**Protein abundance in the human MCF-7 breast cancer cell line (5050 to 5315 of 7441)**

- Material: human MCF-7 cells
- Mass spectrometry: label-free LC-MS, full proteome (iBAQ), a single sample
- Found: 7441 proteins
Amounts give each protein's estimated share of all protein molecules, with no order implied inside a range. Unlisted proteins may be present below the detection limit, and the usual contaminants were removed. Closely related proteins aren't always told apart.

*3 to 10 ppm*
- ABITRAM [Q9NX38]
- ABL2 [P42684]
- ACBD5 [Q5T8D3]
- ADA2 [Q9NZK5]
- ADGRG1 [Q9Y653]
- AGAP2 [Q99490]
- AMACR [Q9UHK6]
- AMZ2 [Q86W34]
- ANKRD27 [Q96NW4]
- ANKRD52 [Q8NB46]
- AP1S2 [P56377]
- AP5Z1 [O43299]
- APP [P05067]
- APPL2 [Q8NEU8]
- ARFGEF2 [Q9Y6D5]
- ARHGAP18 [Q8N392]
- ARHGAP27 [Q6ZUM4]
- ARHGEF12 [Q9NZN5]
- ARHGEF18 [Q6ZSZ5]
- ARID1B [Q8NFD5]
- ARL6 [Q9H0F7]
- ARMC8 [Q8IUR7]
- ARMH3 [Q5T2E6]
- AS3MT [Q9HBK9]
- ATP11C [Q8NB49]
- ATP6V1F [Q16864]
- ATRN [O75882]
- ATXN1L [P0C7T5]
- AZI2 [Q9H6S1]
- B3GAT3 [O94766]
- B4GALT3 [O60512]
- BCL2L13 [Q9BXK5]
- BEND3 [Q5T5X7]
- BIRC2 [Q13490]
- BLTP3A [Q6BDS2]
- BRD7 [Q9NPI1]
- BRD9 [Q9H8M2]
- C1orf174 [Q8IYL3]
- CAMSAP2 [Q08AD1]
- CAPN7 [Q9Y6W3]
- CDC37L1 [Q7L3B6]
- CDC45 [O75419]
- CDS2 [O95674]
- CENPS [Q8N2Z9]
- CENPX [A8MT69]
- CEP170B [Q9Y4F5]
- CHAF1A [Q13111]
- CHFR [Q96EP1]
- CHM [P24386]
- CIB1 [Q99828]
- COL18A1 [P39060]
- COMMD4 [Q9H0A8]
- CPNE2 [Q96FN4]
- CRIP1 [P50238]
- CUL7 [Q14999]
- CWF19L2 [Q2TBE0]
- CYFIP2 [Q96F07]
- CYP20A1 [Q6UW02]
- CYP2J2 [P51589]
- DGUOK [Q16854]
- DHRS1 [Q96LJ7]
- DIP2A [Q14689]
- DIPK2A [Q8NDZ4]
- DMAC2 [Q9NW81]
- DNASE1L1 [P49184]
- DOCK1 [Q14185]
- DPAGT1 [Q9H3H5]
- DPH7 [Q9BTV6]
- DUS1L [Q6P1R4]
- DYNC2I2 [Q96EX3]
- EDEM3 [Q9BZQ6]
- ELF2 [Q15723]
- EOGT [Q5NDL2]
- EP300 [Q09472]
- EPC1 [Q9H2F5]
- EPG5 [Q9HCE0]
- EPN3 [Q9H201]
- ESS2 [Q96DF8]
- FAAP100 [Q0VG06]
- FADD [Q13158]
- FAM111B [Q6SJ93]
- FAM89A [Q96GI7]
- FASTKD2 [Q9NYY8]
- FHL3 [Q13643]
- FIZ1 [Q96SL8]
- FTL [P02792]
- FTSJ1 [Q9UET6]
- GLCCI1 [Q86VQ1]
- GMNN [O75496]
- GPAT4 [Q86UL3]
- GPATCH2 [Q9NW75]
- GTF2E1 [P29083]
- GTF2H1 [P32780]
- GTF2H2C/GTF2H2 [Q6P1K8]
- GTF2IRD1 [Q9UHL9]
- HEXIM1 [O94992]
- HMMR [O75330]
- HPCAL1 [P37235]
- ICA1 [Q05084]
- IFI35 [P80217]
- IGBP1 [P78318]
- IGFBP2 [P18065]
- IGSF8 [Q969P0]
- IPO13 [O94829]
- IQGAP3 [Q86VI3]
- IRAK1 [P51617]
- IRF6 [O14896]
- IRS2 [Q9Y4H2]
- KIF20A [O95235]
- KRBOX5 [Q7Z2F6]
- KRIT1 [O00522]
- LAMA5 [O15230]
- LAMTOR3 [Q9UHA4]
- LCMT2 [O60294]
- LDHD [Q86WU2]
- LRRK1 [Q38SD2]
- MACO1 [Q8N5G2]
- MAP2K5 [Q13163]
- MCAM [P43121]
- MCEE [Q96PE7]
- MGAT5 [Q09328]
- MKRN3 [Q13064]
- MLST8 [Q9BVC4]
- MNT [Q99583]
- MOB2 [Q70IA6]
- MOSPD2 [Q8NHP6]
- MRNIP [Q6NTE8]
- MROH1 [Q8NDA8]
- MTA3 [Q9BTC8]
- MTARC1 [Q5VT66]
- MYL6B [P14649]
- MYLK [Q15746]
- NAA16 [Q6N069]
- NANP [Q8TBE9]
- NBEAL2 [Q6ZNJ1]
- NCAPD3 [P42695]
- NCOA6 [Q14686]
- NDST1 [P52848]
- NDUFA5 [Q16718]
- NDUFB8 [O95169]
- NES [P48681]
- NF1 [P21359]
- NFIB [O00712]
- NMI [Q13287]
- NOA1 [Q8NC60]
- NOP14 [P78316]
- NR1H2 [M0R0K3]
- NSD3 [Q9BZ95]
- NSUN6 [Q8TEA1]
- NUMBL [Q9Y6R0]
- NUP98 [P52948]
- P3H1 [Q32P28]
- P4HTM [Q9NXG6]
- PACS2 [Q86VP3]
- PARP9 [Q8IXQ6]
- PARS2 [Q7L3T8]
- PARVB [Q9HBI1]
- PATJ [Q8NI35]
- PCM1 [Q15154]
- PDLIM2 [Q96JY6]
- PHACTR4 [Q8IZ21]
- PNMA1 [Q8ND90]
- POLRMT [O00411]
- POT1 [Q9NUX5]
- PPFIA3 [O75145]
- PPM1N [Q8N819]
- PPP1R12C [Q9BZL4]
- PPP1R13B [Q96KQ4]
- PPTC7 [Q8NI37]
- PREPL [Q4J6C6]
- PRMT7 [Q9NVM4]
- PROSER2 [Q86WR7]
- PRTFDC1 [Q9NRG1]
- PTPRJ [Q12913]
- PTPRS [Q13332]
- PXK [Q7Z7A4]
- RAB23 [Q9ULC3]
- RAB28 [P51157]
- RAB30 [Q15771]
- RABGAP1L [Q5R372]
- RARS2 [Q5T160]
- RBFA [Q8N0V3]
- RBM48 [Q5RL73]
- RNF149 [Q8NC42]
- RNF25 [Q96BH1]
- RPF2 [Q9H7B2]
- RPS19BP1 [Q86WX3]
- RUNDC1 [Q96C34]
- RWDD2B [P57060]
- SCAF11 [Q99590]
- SCD5 [Q86SK9]
- SCFD2 [Q8WU76]
- SETMAR [Q53H47]
- SH2B1 [Q9NRF2]
- SIPA1 [Q96FS4]
- SLC1A4 [P43007]
- SLC25A12 [O75746]
- SLC25A19 [Q9HC21]
- SLC25A32 [Q9H2D1]
- SLC2A5 [P22732]
- SLC30A5 [Q8TAD4]
- SLC6A6 [P31641]
- SLC7A14 [Q8TBB6]
- SLC7A6OS [Q96CW6]
- SMAP1 [Q8IYB5]
- SMTN [P53814]
- SNAP47 [Q5SQN1]
- SNX10 [Q9Y5X0]
- SNX14 [Q9Y5W7]
- SRGAP1 [Q7Z6B7]
- SSBP3 [Q9BWW4]
- SSBP4 [Q9BWG4]
- STEAP3 [Q658P3]
- STK11IP [Q8N1F8]
- SYNRG [Q9UMZ2]
- SYTL4 [Q96C24]
- TADA3 [O75528]
- TAF1 [P21675]
- TAF2 [Q6P1X5]
- TAF5 [Q15542]
- TANC1 [Q9C0D5]
- TBC1D13 [Q9NVG8]
- TCF12 [Q99081]
- TCF3 [P15923]
- TDRD3 [Q9H7E2]
- TENM3 [Q9P273]
- TFB1M [Q8WVM0]
- TGS1 [Q96RS0]
- THBS1 [P07996]
- TIMM10B [Q9Y5J6]
- TIMM21 [Q9BVV7]
- TMED5 [Q9Y3A6]
- TMEM132A [Q24JP5]
- TMEM223 [A0PJW6]
- TMEM63B [Q5T3F8]
- TMOD2 [Q9NZR1]
- TP53BP2 [Q13625]
- TPRG1L [Q5T0D9]
- TRIM32 [Q13049]
- TSPAN14 [Q8NG11]
- TTC39C [Q8N584]
- TTF1 [Q15361]
- TUFT1 [Q9NNX1]
- TUT1 [Q9H6E5]
- TUT7 [Q5VYS8]
- UBN1 [Q9NPG3]
- UBR1 [Q8IWV7]
- USF1 [P22415]
- UVRAG [Q9P2Y5]
- VEZF1 [Q14119]
- VPS13C [Q709C8]
- VPS8 [Q8N3P4]
- VRK3 [Q8IV63]
- WDR25 [Q64LD2]
- WDR54 [Q9H977]
- WDR7 [Q9Y4E6]
- WWOX [Q9NZC7]
- ZBTB33 [Q86T24]
- ZC3H7A [Q8IWR0]
- ZFP64 [Q9NTW7]
- ZNF195 [O14628]
- ZNF239 [Q16600]
- ZNF326 [Q5BKZ1]
- ZNF618 [Q5T7W0]
- ZNF652 [Q9Y2D9]
- ZNF703 [Q9H7S9]